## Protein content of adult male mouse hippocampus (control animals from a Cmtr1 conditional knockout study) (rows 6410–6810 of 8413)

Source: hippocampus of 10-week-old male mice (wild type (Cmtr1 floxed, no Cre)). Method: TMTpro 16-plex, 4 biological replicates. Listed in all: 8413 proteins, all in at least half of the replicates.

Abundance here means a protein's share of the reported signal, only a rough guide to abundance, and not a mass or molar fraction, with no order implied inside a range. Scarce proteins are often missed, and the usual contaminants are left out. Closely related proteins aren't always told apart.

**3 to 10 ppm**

| Gene | Accession | Protein name |
| --- | --- | --- |
| Abca8b | Q8K440 | ABC-type organic anion transporter ABCA8B |
| Abcb6 | Q9DC29 | ATP-binding cassette sub-family B member 6 |
| Abhd17a | Q99JW1 | Alpha/beta hydrolase domain-containing protein 17A |
| Ada | P03958 | Adenosine deaminase |
| Ago3 | Q8CJF9 | Protein argonaute-3 |
| Aldoart1 | Q9CPQ9 | Fructose-bisphosphate aldolase |
| Alg11 | Q3TZM9 | GDP-Man:Man(3)GlcNAc(2)-PP-Dol alpha-1,2-mannosyltransferase |
| Alg9 | Q8VDI9 | Alpha-1,2-mannosyltransferase ALG9 |
| Alkbh8 | Q80Y20 | tRNA (carboxymethyluridine(34)-5-O)-methyltransferase ALKBH8 |
| Anapc10 | Q8K2H6 | Anaphase-promoting complex subunit 10 |
| Ankrd40 | Q5SUE8 | Ankyrin repeat domain-containing protein 40 |
| Ankrd44 | B2RXR6 | Serine/threonine-protein phosphatase 6 regulatory ankyrin repeat subunit B |
| Ankrd45 | G3X9E0 | Ankyrin repeat domain-containing protein 45 |
| Aoc3 | O70423 | Amine oxidase [copper-containing] 3 |
| Ap4s1 | Q9WVL1 | AP-4 complex subunit sigma-1 |
| Apaf1 | G3XA09 | Apoptotic protease-activating factor 1 |
| Apoh | Q01339 | Beta-2-glycoprotein 1 |
| Arhgap10 | Q6Y5D8 | Rho GTPase-activating protein 10 |
| Arhgap18 | Q8K0Q5 | Rho GTPase-activating protein 18 |
| Arid2 | E9Q7E2 | AT-rich interactive domain-containing protein 2 |
| Arid4b | A2CG63 | AT-rich interactive domain-containing protein 4B |
| Arl14ep | Q8BIX3 | ARL14 effector protein |
| Armc9 | Q9D2I5 | LisH domain-containing protein ARMC9 |
| Arnt2 | Q61324 | Aryl hydrocarbon receptor nuclear translocator 2 |
| Atp6v0a2 | P15920 | V-type proton ATPase 116 kDa subunit a 2 |
| Atp9b | A0A286YCV0 | Phospholipid-transporting ATPase |
| Atxn3 | Q9CVD2 | Ataxin-3 |
| Aven | A2AGL5 | Cell death regulator Aven |
| Axl | Q00993 | Tyrosine-protein kinase receptor UFO |
| Bbs9 | Q811G0 | Protein PTHB1 |
| Bco2 | Q99NF1 | Carotenoid-cleaving dioxygenase, mitochondrial |
| Bgn | P28653 | Biglycan |
| Brat1 | E9QLK3 | BRCA1-associated ATM activator 1 |
| Brd8 | Q8R3B7 | Bromodomain-containing protein 8 |
| Brf1 | Q8CFK2 | Transcription factor IIIB 90 kDa subunit |
| Brinp3 | Q499E0 | BMP/retinoic acid-inducible neural-specific protein 3 |
| Btbd9 | A0A494B9M3 | BTB/POZ domain-containing protein 9 |
| Cacna1i | E9Q7P2 | Voltage-dependent T-type calcium channel subunit alpha |
| Card19 | Q9D1I2 | Caspase recruitment domain-containing protein 19 |
| Carnmt1 | Q80UY1 | Carnosine N-methyltransferase |
| Cbx7 | Q8VDS3 | Chromobox protein homolog 7 |
| Cbx8 | Q9QXV1 | Chromobox protein homolog 8 |
| Ccnd3 | S4R2N5 | G1/S-specific cyclin-D3 |
| Cd55 | Q61475 | Complement decay-accelerating factor, GPI-anchored |
| Cebpz | P53569 | CCAAT/enhancer-binding protein zeta |
| Cep41 | Q99NF3 | Centrosomal protein of 41 kDa |
| Cetn4 | Q8K4K1 | Centrin-4 |
| Chchd4 | Q8VEA4 | Mitochondrial intermembrane space import and assembly protein 40 |
| Chml | Q9QZD5 | Rab proteins geranylgeranyltransferase component A 2 |
| Cibar1 | Q8BP22 | CBY1-interacting BAR domain-containing protein 1 |
| Clgn | P52194 | Calmegin |
| Clic6 | Q8BHB9 | Chloride intracellular channel protein 6 |
| Cnpy4 | D3Z0T5 | Protein canopy homolog 4 |
| Col12a1 | Q60847 | Collagen alpha-1(XII) chain |
| Colgalt1 | Q8K297 | Procollagen galactosyltransferase 1 |
| Cop1 | Q9R1A8 | E3 ubiquitin-protein ligase COP1 |
| Cox18 | G5E8U6 | Cytochrome c oxidase assembly protein COX18, mitochondrial |
| Cplx3 | Q8R1B5 | Complexin-3 |
| Cpq | Q9WVJ3 | Carboxypeptidase Q |
| Cry2 | Q9R194 | Cryptochrome-2 |
| Cuta | Q9CQ89 | Protein CutA |
| D5Ertd579e | E9QPJ5 | DNA segment, Chr 5, ERATO Doi 579,-expressed |
| Dact3 | Q0PHV7 | Dapper homolog 3 |
| Daglb | Q91WC9 | Diacylglycerol lipase-beta |
| Dctpp1 | Q9QY93 | dCTP pyrophosphatase 1 |
| Ddx24 | F8WJA0 | RNA helicase |
| Ddx39a | Q8VDW0 | ATP-dependent RNA helicase DDX39A |
| Dhrs11 | Q3U0B3 | Dehydrogenase/reductase SDR family member 11 |
| Dlc1 | E9PXD2 | Rho GTPase-activating protein 7 |
| Dmac2 | Q8CA44 | Distal membrane-arm assembly complex protein 2 |
| Dnaaf5 | B9EJR8 | Dynein axonemal assembly factor 5 |
| Dnajc17 | Q91WT4 | DnaJ homolog subfamily C member 17 |
| Dnmbp | A0A0R4J055 | Dynamin-binding protein |
| Dpf3 | P58269 | Zinc finger protein DPF3 |
| Dph7 | Q9CYU6 | Diphthine methyltransferase |
| Dpyd | Q8CHR6 | Dihydropyrimidine dehydrogenase [NADP(+)] |
| Dr1 | Q91WV0 | Protein Dr1 |
| Dusp28 | Q8BTR5 | Dual specificity phosphatase 28 |
| Dusp7 | Q91Z46 | Dual specificity protein phosphatase 7 |
| Dxo | A0A0R4J288 | Decapping nuclease |
| Dynlt3 | P56387 | Dynein light chain Tctex-type 3 |
| Ebpl | Q9D0P0 | Emopamil-binding protein-like |
| Echdc2 | Q3TLP5 | Enoyl-CoA hydratase domain-containing protein 2, mitochondrial |
| Ednrb | P48302 | Endothelin receptor type B |
| Ehhadh | Q9DBM2 | Peroxisomal bifunctional enzyme |
| Ehmt2 | A2CG76 | Histone-lysine N-methyltransferase EHMT2 |
| Ei24 | V9GXH2 | Etoposide-induced protein 2.4 |
| Enox2 | Q8R0Z2 | Ecto-NOX disulfide-thiol exchanger 2 |
| Epb41l4b | A2ALK6 | Band 4.1-like protein 4B |
| Eps8l2 | Q99K30 | Epidermal growth factor receptor kinase substrate 8-like protein 2 |
| Etnppl | Q8BWU8 | Ethanolamine-phosphate phospho-lyase |
| Exosc5 | Q9CRA8 | Exosome complex component RRP46 |
| Exosc9 | Q9JHI7 | Exosome complex component RRP45 |
| Fam217b | A2AJW5 | Family with sequence similarity 217, member B |
| Fastkd5 | A0A0R4J291 | FAST kinase domain-containing protein 5, mitochondrial |
| Fbxw5 | Q9QXW2 | F-box/WD repeat-containing protein 5 |
| Fbxw8 | Q8BIA4 | F-box/WD repeat-containing protein 8 |
| Fhip2b | Q80YR2 | FHF complex subunit HOOK-interacting protein 2B |
| Fig4 | Q91WF7 | Polyphosphoinositide phosphatase |
| Fkbp1b | Q9Z2I2 | Peptidyl-prolyl cis-trans isomerase FKBP1B |
| Fmnl3 | Q6ZPF4 | Formin-like protein 3 |
| Fmod | P50608 | Fibromodulin |
| Foxj3 | Q8BUR3 | Forkhead box protein J3 |
| Foxp1 | H3BJM1 | Forkhead box protein P1 |
| Fuca2 | Q99KR8 | Plasma alpha-L-fucosidase |
| Fxyd1 | Q9Z239 | Phospholemman |
| G6pc3 | Q6NSQ9 | Glucose-6-phosphatase 3 |
| Gabarapl1 | Q8R3R8 | Gamma-aminobutyric acid receptor-associated protein-like 1 |
| Gabpa | Q00422 | GA-binding protein alpha chain |
| Galt | A2AMS3 | Galactose-1-phosphate uridylyltransferase |
| Gbp3 | Q61107 | Guanylate-binding protein 3 |
| Gca | Q8VC88 | Grancalcin |
| Glcci1 | Q8K3I9 | Glucocorticoid-induced transcript 1 protein |
| Gle1 | Q8R322 | mRNA export factor GLE1 |
| Glipr2 | Q9CYL5 | Golgi-associated plant pathogenesis-related protein 1 |
| Gm21985 | Q6P6P5 | Predicted gene 21985 |
| Gm614 | Q3V2K1 | Uncharacterized protein CXorf65 homolog |
| Gorab | Q8BRM2 | RAB6-interacting golgin |
| Gprin2 | A0A2I3BRN2 | G protein-regulated inducer of neurite outgrowth 2 |
| Gpx7 | Q99LJ6 | Glutathione peroxidase 7 |
| Grb10 | Q60760 | Growth factor receptor-bound protein 10 |
| Grk5 | Q8VEB1 | G protein-coupled receptor kinase 5 |
| Gstm4 | Q8R5I6 | Glutathione S-transferase Mu 4 |
| Gstt3 | Q99L20 | Glutathione S-transferase theta-3 |
| Gtf2e1 | Q9D0D5 | General transcription factor IIE subunit 1 |
| Gtf3c2 | Q8BL74 | General transcription factor 3C polypeptide 2 |
| Gvin1 | L7N451 | Interferon-induced very large GTPase 1 |
| H2ac25 | Q8BFU2 | Histone H2A type 3 |
| Hgh1 | Q8C3I8 | Protein HGH1 homolog |
| Hmbs | P22907 | Porphobilinogen deaminase |
| Hmgcll1 | Q8JZS7 | 3-hydroxy-3-methylglutaryl-CoA lyase, cytoplasmic |
| Hmgxb4 | Q80Y32 | HMG box domain-containing 4 |
| Hspa1l | P16627 | Heat shock 70 kDa protein 1-like |
| Ibtk | Q6ZPR6 | Inhibitor of Bruton tyrosine kinase |
| Ifngr1 | P15261 | Interferon gamma receptor 1 |
| Ift27 | Q9D0P8 | Intraflagellar transport protein 27 homolog |
| Ilrun | B2KF52 | Protein ILRUN |
| Impdh1 | E0CYE2 | Inosine-5'-monophosphate dehydrogenase |
| Inmt | P40936 | Indolethylamine N-methyltransferase |
| Ints10 | E9Q360 | Integrator complex subunit 10 |
| Isca2 | Q9DCB8 | Iron-sulfur cluster assembly 2 homolog, mitochondrial |
| Itprid2 | A2AQD6 | Protein ITPRID2 |
| Kansl3 | A2RSY1 | KAT8 regulatory NSL complex subunit 3 |
| Kcnab3 | Q8VD73 | Potassium voltage-gated channel, shaker-related subfamily, beta member 3 |
| Kcnb2 | A6H8H5 | Potassium voltage-gated channel subfamily B member 2 |
| Kcnk12 | Q76M80 | MNTK1 |
| Kcnk2 | P97438 | Potassium channel subfamily K member 2 |
| Kctd3 | Q8BFX3 | BTB/POZ domain-containing protein KCTD3 |
| Kdm5a | Q3UXZ9 | Lysine-specific demethylase 5A |
| Klhl17 | Q6TDP3 | Kelch-like protein 17 |
| Kptn | G3X8R1 | KICSTOR complex protein kaptin |
| Large1 | Q9Z1M7 | Xylosyl- and glucuronyltransferase LARGE1 |
| Lias | Q99M04 | Lipoyl synthase, mitochondrial |
| Lonrf2 | F6ZE64 | LON peptidase N-terminal domain and ring finger 2 |
| Lpin1 | Q91ZP3 | Phosphatidate phosphatase LPIN1 |
| Lpl | P11152 | Lipoprotein lipase |
| Lrp6 | A0A0R4J0A9 | Low-density lipoprotein receptor-related protein |
| Lrrc1 | Q80VQ1 | Leucine-rich repeat-containing protein 1 |
| Lrriq1 | Q0P5X1 | Leucine-rich repeat- and IQ domain-containing protein 1 |
| Lsm6 | P62313 | U6 snRNA-associated Sm-like protein LSm6 |
| Luzp2 | Q8BGY3 | Leucine zipper protein 2 |
| Lynx1 | P0DP60 | Ly-6/neurotoxin-like protein 1 |
| Maco1 | Q7TQE6 | Macoilin |
| Mad2l1bp | Q9DCX1 | MAD2L1-binding protein |
| Man1c1 | Q6NXK9 | alpha-1,2-Mannosidase |
| Man2b2 | O54782 | Epididymis-specific alpha-mannosidase |
| Map3k12 | Q60700 | Mitogen-activated protein kinase kinase kinase 12 |
| Mapk8ip2 | Q9ERE9 | C-Jun-amino-terminal kinase-interacting protein 2 |
| Mapk9 | Q9WTU6 | Mitogen-activated protein kinase 9 |
| Marchf5 | Q3KNM2 | E3 ubiquitin-protein ligase MARCHF5 |
| Mau2 | Z4YNA3 | Cohesin loading complex subunit SCC4 homolog |
| Maz | A0A0U1RNL1 | Myc-associated zinc finger protein |
| Mcee | Q9D1I5 | Methylmalonyl-CoA epimerase, mitochondrial |
| Mcrip1 | Q3UGS4 | Mapk-regulated corepressor-interacting protein 1 |
| Meak7 | Q8K0P3 | MTOR-associated protein MEAK7 |
| Megf8 | P60882 | Multiple epidermal growth factor-like domains protein 8 |
| Mettl17 | F7AGB5 | Methyltransferase-like protein 17, mitochondrial |
| Mfhas1 | Q3V1N1 | Malignant fibrous histiocytoma-amplified sequence 1 homolog |
| Micu2 | Q8CD10 | Calcium uptake protein 2, mitochondrial |
| Moap1 | Q9ERH6 | Modulator of apoptosis 1 |
| Mob1b | Q8BPB0 | MOB kinase activator 1B |
| Mpnd | E0CXX6 | MPN domain-containing protein |
| Mpp7 | Q8BVD5 | MAGUK p55 subfamily member 7 |
| Mpzl1 | Q3TEW6 | Myelin protein zero-like protein 1 |
| Mrpl35 | Q9CQL6 | Large ribosomal subunit protein bL35m |
| Mrpl54 | Q9CPW3 | Large ribosomal subunit protein mL54 |
| Mrps18a | Q99N85 | Large ribosomal subunit protein mL66 |
| Mrps24 | Q9CQV5 | Small ribosomal subunit protein uS3m |
| Mturn | A0A087WQV4 | Maturin |
| Mxra8 | Q9DBV4 | Matrix remodeling-associated protein 8 |
| Mycbp | Q9EQS3 | c-Myc-binding protein |
| Myo1e | E9Q634 | Unconventional myosin-Ie |
| Myo1g | Q5SUA5 | Unconventional myosin-Ig |
| Mzt2 | Q9CQ25 | Mitotic-spindle organizing protein 2 |
| N4bp3 | Q8C7U1 | NEDD4-binding protein 3 |
| Nat8l | A0A0R4J0R4 | N-acetylaspartate synthetase |
| Nbeal1 | E9PYP2 | Neurobeachin-like 1 |
| Neurod2 | Q62414 | Neurogenic differentiation factor 2 |
| Neurod6 | P48986 | Neurogenic differentiation factor 6 |
| Nhsl1 | A0A140LIZ7 | NHS-like protein 1 |
| Niban1 | Q3UW53 | Protein Niban 1 |
| Nicn1 | Q9CQM0 | Nicolin-1 |
| Nmnat3 | Q99JR6 | Nicotinamide/nicotinic acid mononucleotide adenylyltransferase 3 |
| Nol10 | Q5RJG1 | Nucleolar protein 10 |
| Nol4l | Q3UH85 | Nucleolar protein 4-like |
| Nol6 | Q8R5K4 | Nucleolar protein 6 |
| Nop14 | Q8R3N1 | Nucleolar protein 14 |
| Npr2 | Q6VVW5 | Atrial natriuretic peptide receptor 2 |
| Nprl2 | Q9WUE4 | GATOR1 complex protein NPRL2 |
| Nr3c2 | Q8VII8 | Mineralocorticoid receptor |
| Nr4a3 | Q9QZB6 | Nuclear receptor subfamily 4 group A member 3 |
| Nrip2 | Q9JHR9 | Nuclear receptor-interacting protein 2 |
| Nsg2 | P47759 | Neuronal vesicle trafficking-associated protein 2 |
| Nsrp1 | Q5NCR9 | Nuclear speckle splicing regulatory protein 1 |
| Nsun6 | Q7TS68 | tRNA (cytosine(72)-C(5))-methyltransferase NSUN6 |
| Nudt15 | Q8BG93 | Nucleotide triphosphate diphosphatase NUDT15 |
| Nup35 | Q8R4R6 | Nucleoporin NUP35 |
| Nup50 | Q9JIH2 | Nuclear pore complex protein Nup50 |
| Nwd1 | E0CX99 | NACHT domain- and WD repeat-containing protein 1 |
| Olfml3 | A0A0R4J086 | Olfactomedin-like protein 3 |
| P10404 | P10404 | MLV-related proviral Env polyprotein |
| Pabir1 | Q9DB52 | P2R1A-PPP2R2A-interacting phosphatase regulator 1 |
| Pag1 | Q3U1F9 | Phosphoprotein associated with glycosphingolipid-enriched microdomains 1 |
| Pak1ip1 | Q9DCE5 | p21-activated protein kinase-interacting protein 1 |
| Pak4 | Q8BTW9 | Serine/threonine-protein kinase PAK 4 |
| Panx1 | Q9JIP4 | Pannexin-1 |
| Pcdhga10 | Q91XY9 | Protocadherin gamma A10 |
| Pcdhga2 | Q91XY6 | Protocadherin gamma A2 |
| Pcdhgb6 | Q91XX4 | Protocadherin gamma B6 |
| Pcmtd2 | Q8BHD8 | Protein-L-isoaspartate O-methyltransferase domain-containing protein 2 |
| Pcp2 | P12660 | Purkinje cell protein 2 |
| Pdzd11 | Q9CZG9 | PDZ domain-containing protein 11 |
| Pdzd4 | A2AFG3 | PDZ domain-containing protein 4 |
| Pex13 | Q9D0K1 | Peroxisomal membrane protein PEX13 |
| Phf14 | Q9D4H9 | PHD finger protein 14 |
| Phf8 | Q80TJ7 | Histone lysine demethylase PHF8 |
| Phrf1 | A6H619 | PHD and RING finger domain-containing protein 1 |
| Pih1d1 | Q9CQJ2 | PIH1 domain-containing protein 1 |
| Pik3cd | Q3UDT3 | Phosphatidylinositol-4,5-bisphosphate 3-kinase |
| Pip4p1 | Q3TWL2 | Type 1 phosphatidylinositol 4,5-bisphosphate 4-phosphatase |
| Pkd2 | O35245 | Polycystin-2 |
| Pla2g4a | Q9DBX5 | Phospholipase A2 |
| Plcd4 | Q8K3R3 | 1-phosphatidylinositol 4,5-bisphosphate phosphodiesterase delta-4 |
| Plekhb1 | Q9QYE9 | Pleckstrin homology domain-containing family B member 1 |
| Plppr1 | Q8BFZ2 | Phospholipid phosphatase-related protein type 1 |
| Pml | Q60953 | Protein PML |
| Pnpla7 | A2AJ88 | Patatin-like phospholipase domain-containing protein 7 |
| Podxl2 | Q8CAE9 | Podocalyxin-like protein 2 |
| Polr3f | Q921X6 | DNA-directed RNA polymerase III subunit RPC6 |
| Polr3h | Q9D2C6 | DNA-directed RNA polymerase III subunit RPC8 |
| Ppfibp2 | G3X957 | Liprin-beta-2 |
| Ppic | P30412 | Peptidyl-prolyl cis-trans isomerase C |
| Ppip5k2 | Q6ZQB6 | Inositol hexakisphosphate and diphosphoinositol-pentakisphosphate kinase 2 |
| Ppp1r3d | A2AJW4 | Protein phosphatase 1, regulatory subunit 3D |
| Prdm1 | Q60636 | PR domain zinc finger protein 1 |
| Prdx4 | O08807 | Peroxiredoxin-4 |
| Prkaa2 | Q8BRK8 | 5'-AMP-activated protein kinase catalytic subunit alpha-2 |
| Prox1 | P48437 | Prospero homeobox protein 1 |
| Ptcd2 | Q8R3K3 | Pentatricopeptide repeat-containing protein 2, mitochondrial |
| Ptdss2 | Q9Z1X2 | Phosphatidylserine synthase 2 |
| Ptprc | P06800 | Receptor-type tyrosine-protein phosphatase C |
| Pus7 | Q91VU7 | Pseudouridylate synthase 7 homolog |
| Pwp2 | Q8BU03 | Periodic tryptophan protein 2 homolog |
| Q3TQI7 | Q3TQI7 | Splicing factor C9orf78 homolog |
| Q9CWU4 | Q9CWU4 | UPF0690 protein C1orf52 homolog |
| Qsox1 | Q8BND5 | Sulfhydryl oxidase 1 |
| R3hcc1 | Q8BSI6 | R3H and coiled-coil domain-containing protein 1 |
| Rasgrp2 | Q9QUG9 | RAS guanyl-releasing protein 2 |
| Rassf5 | Q5EBH1 | Ras association domain-containing protein 5 |
| Rb1 | P13405 | Retinoblastoma-associated protein |
| Rbm15b | Q6PHZ5 | Putative RNA-binding protein 15B |
| Rela | Q04207 | Transcription factor p65 |
| Rerg | Q8R367 | Ras-related and estrogen-regulated growth inhibitor |
| Rexo4 | Q6PAQ4 | RNA exonuclease 4 |
| Rigi | Q6Q899 | Antiviral innate immune response receptor RIG-I |
| Rims4 | P60191 | Regulating synaptic membrane exocytosis protein 4 |
| Riox1 | Q9JJF3 | Ribosomal oxygenase 1 |
| Rit1 | P70426 | GTP-binding protein Rit1 |
| Rmdn2 | Q8BSE0 | Regulator of microtubule dynamics protein 2 |
| Rnpc3 | F6TN13 | RNA-binding region-containing protein 3 |
| Rspry1 | Q8BVR6 | RING finger and SPRY domain-containing protein 1 |
| Rusc1 | Q8BG26 | AP-4 complex accessory subunit RUSC1 |
| Rxrb | Q3TWJ1 | Retinoic acid receptor RXR-beta |
| S100a10 | P08207 | Protein S100-A10 |
| Scaf11 | E9PZM7 | SR-related CTD-associated factor 11 |
| Sdsl | Q8R238 | Serine dehydratase-like |
| Secisbp2l | A2AQE2 | SECIS binding protein 2-like |
| Selenof | Q9ERR7 | Selenoprotein F |
| Selenos | A0A0U1RP62 | Selenoprotein S |
| Sema5a | Q62217 | Semaphorin-5A |
| Senp3 | Q9EP97 | Sentrin-specific protease 3 |
| Senp6 | F6Z9A1 | Sentrin-specific protease 6 |
| Serinc5 | Q8BHJ6 | Serine incorporator 5 |
| Serpinb8 | O08800 | Serpin B8 |
| Serpinb9b | Q9DAV6 | R86 |
| Sgk3 | Q9ERE3 | Serine/threonine-protein kinase Sgk3 |
| Sgo2a | Q7TSY8 | Shugoshin 2A |
| Sgsh | Q9EQ08 | Heparan N-sulfatase |
| Sh2d3c | Q9QZS8 | SH2 domain-containing protein 3C |
| Sh3bp5l | Q99LH9 | SH3 domain-binding protein 5-like |
| Sik2 | Q8CFH6 | Serine/threonine-protein kinase SIK2 |
| Slc22a4 | Q9Z306 | Solute carrier family 22 member 4 |
| Slc35g2 | D3YVE8 | Solute carrier family 35 member G2 |
| Slc43a2 | Q8CGA3 | Large neutral amino acids transporter small subunit 4 |
| Slc7a1 | Q09143 | High affinity cationic amino acid transporter 1 |
| Smyd3 | Q9CWR2 | Histone-lysine N-methyltransferase SMYD3 |
| Sncg | Q9Z0F7 | Gamma-synuclein |
| Snrpg | P62309 | Small nuclear ribonucleoprotein G |
| Snx10 | D3YW62 | Sorting nexin-10 |
| Sobp | Q0P5V2 | Sine oculis-binding protein homolog |
| Sowahc | Q8C0J6 | Ankyrin repeat domain-containing protein SOWAHC |
| Spcs3 | Q6ZWQ7 | Signal peptidase complex subunit 3 |
| Ssx2ip | Q8VC66 | Afadin- and alpha-actinin-binding protein |
| St3gal3 | P97325 | CMP-N-acetylneuraminate-beta-1,4-galactoside alpha-2,3-sialyltransferase |
| St7 | Q99M96 | Suppressor of tumorigenicity 7 protein |
| Stard3nl | Q9DCI3 | STARD3 N-terminal-like protein |
| Stard5 | Q9EPQ7 | StAR-related lipid transfer protein 5 |
| Stat6 | P52633 | Signal transducer and transcription activator 6 |
| Stmn2 | P55821 | Stathmin-2 |
| Stx18 | Q8VDS8 | Syntaxin-18 |
| Syt10 | Q9R0N4 | Synaptotagmin-10 |
| Sytl5 | Q80T23 | Synaptotagmin-like protein 5 |
| Szt2 | A2A9C3 | KICSTOR complex protein SZT2 |
| Taf2 | Q8C176 | Transcription initiation factor TFIID subunit 2 |
| Tapbpl | Q8VD31 | Tapasin-related protein |
| Tasp1 | Q8R1G1 | Threonine aspartase 1 |
| Tbc1d19 | Q8VDV7 | TBC1 domain family, member 19 |
| Tbc1d2 | B1AVH7 | TBC1 domain family member 2A |
| Tbc1d9 | Q3UYK3 | TBC1 domain family member 9 |
| Tbp | P29037 | TATA-box-binding protein |
| Tent4b | F8WI26 | Terminal nucleotidyltransferase 4B |
| Tes | P47226 | Testin |
| Tfcp2 | A0A2R8VKI7 | Alpha-globin transcription factor CP2 |
| Th | P24529 | Tyrosine 3-monooxygenase |
| Thbd | P15306 | Thrombomodulin |
| Thoc6 | D3Z132 | THO complex subunit 6 homolog |
| Thoc7 | Q7TMY4 | THO complex subunit 7 homolog |
| Timm17b | Q9Z0V7 | Mitochondrial import inner membrane translocase subunit Tim17-B |
| Timm23 | Q9WTQ8 | Mitochondrial import inner membrane translocase subunit Tim23 |
| Timmdc1 | Q8BUY5 | Complex I assembly factor TIMMDC1, mitochondrial |
| Tle5 | P63002 | TLE family member 5 |
| Tlk2 | O55047 | Serine/threonine-protein kinase tousled-like 2 |
| Tlnrd1 | Q9ERE8 | Talin rod domain-containing protein 1 |
| Tma16 | Q9CR02 | Translation machinery-associated protein 16 |
| Tmem151b | Q68FE7 | Transmembrane protein 151B |
| Tmem160 | Q9D938 | Transmembrane protein 160 |
| Tmem179 | Q8BHH9 | Transmembrane protein 179 |
| Tmem266 | Q8BZB3 | Transmembrane protein 266 |
| Tmem50b | Q9D1X9 | Transmembrane protein 50B |
| Tmod4 | Q9JLH8 | Tropomodulin-4 |
| Tom1l1 | Q923U0 | TOM1-like protein 1 |
| Tp53bp2 | Q8CG79 | Apoptosis-stimulating of p53 protein 2 |
| Trabd | Q99JY4 | TraB domain-containing protein |
| Trank1 | Q8BV79 | TPR and ankyrin repeat-containing protein 1 |
| Trim21 | Q3U7K7 | E3 ubiquitin-protein ligase TRIM21 |
| Trim35 | Q8C006 | E3 ubiquitin-protein ligase TRIM35 |
| Trim37 | Q6PCX9 | E3 ubiquitin-protein ligase TRIM37 |
| Trim62 | Q80V85 | E3 ubiquitin-protein ligase TRIM62 |
| Trir | Q9D735 | Telomerase RNA component interacting RNase |
| Tspyl1 | O88852 | Testis-specific Y-encoded-like protein 1 |
| Tssc4 | Q9JHE7 | U5 small nuclear ribonucleoprotein TSSC4 |
| Ttc4 | Q8R3H9 | Tetratricopeptide repeat protein 4 |
| Ttc9b | Q9D6E4 | Tetratricopeptide repeat protein 9B |
| Ttll1 | Q91V51 | Polyglutamylase complex subunit TTLL1 |
| Ttll7 | E9PWB8 | Tubulin polyglutamylase TTLL7 |
| Tuba3a | P05214 | Tubulin alpha-3 chain |
| Tubgcp4 | Q8BYN2 | Gamma-tubulin complex component |
| Tubgcp6 | E9Q6P4 | Gamma-tubulin complex component 6 |
| Tyw1 | Q8BJM7 | S-adenosyl-L-methionine-dependent tRNA 4-demethylwyosine synthase TYW1 |
| Uaca | Q8CGB3 | Uveal autoantigen with coiled-coil domains and ankyrin repeats |
| Ubn1 | Q4G0F8 | Ubinuclein-1 |
| Unc5b | Q8K1S3 | Netrin receptor UNC5B |
| Uqcc2 | Q9CQY6 | Ubiquinol-cytochrome c reductase complex assembly factor 2 |
| Uri1 | Q3TLD5 | Unconventional prefoldin RPB5 interactor |
| Utp20 | Q5XG71 | Small subunit processome component 20 homolog |
| Utp25 | A0A0R4J114 | UTP25 small subunit processome component |
| Vav1 | E9PXI0 | Proto-oncogene vav |
| Vmp1 | Q99KU0 | Vacuole membrane protein 1 |
| Vwf | Q8CIZ8 | von Willebrand factor |
| Wbp4 | Q61048 | WW domain-binding protein 4 |
| Wdsub1 | Q9D0I6 | WD repeat, SAM and U-box domain-containing protein 1 |
| Yeats2 | A0A338P697 | YEATS domain-containing protein 2 |
| Yrdc | Q3U5F4 | Threonylcarbamoyl-AMP synthase |
| Zc3h13 | E9Q784 | Zinc finger CCCH domain-containing protein 13 |
| Zdhhc20 | Q5Y5T1 | Palmitoyltransferase ZDHHC20 |
| Zdhhc8 | Q5Y5T5 | Palmitoyltransferase ZDHHC8 |
| Zfp180 | Q6NZI9 | Zinc finger protein 180 |
| Zfp384 | D3YX49 | Zinc finger protein 384 |
| Zfp606 | Q7TSV0 | Zinc finger protein 606 |
| Zfp738 | B8JJX8 | Zinc finger protein 738 |
| Zfpl1 | A0A494B9Y9 | Zinc finger protein-like 1 |
| Zfpm2 | A5HE91 | FOG-2S transcriptional co-factor |
| Zfyve28 | Q6ZPK7 | Lateral signaling target protein 2 homolog |
| Zgpat | Q8VDM1 | Zinc finger CCCH-type with G patch domain-containing protein |
| Zmym4 | A2A791 | Zinc finger MYM-type protein 4 |
| Znf365 | Q8BG89 | Protein ZNF365 |
| Znf428 | Q8C1M2 | Zinc finger protein 428 |
| Znf740 | Q6NZQ6 | Zinc finger protein 740 |
| Znf787 | Q8BIF9 | Zinc finger protein 787 |
| Zrsr2-ps1 | Q64707 | U2 small nuclear ribonucleoprotein auxiliary factor 35 kDa subunit-related protein 2-like |
| Zswim2 | Q9D9X6 | E3 ubiquitin-protein ligase Zswim2 |